Title: Cpr97Ea – Cuticular protein 97Ea, isoform B, Drosophila melanogaster

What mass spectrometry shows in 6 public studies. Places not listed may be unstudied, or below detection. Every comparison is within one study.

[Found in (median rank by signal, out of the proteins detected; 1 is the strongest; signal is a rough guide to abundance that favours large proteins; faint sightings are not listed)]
• prepupa — no. 2100 of 6900 (1 study)
• head — no. 2300 of 5300 (3 studies, 520 to 2400)
• larva — no. 2400 of 5100 (2 studies, 1900 to 2900)
• whole body — no. 2400 of 4900 (2 studies, 1500 to 3400)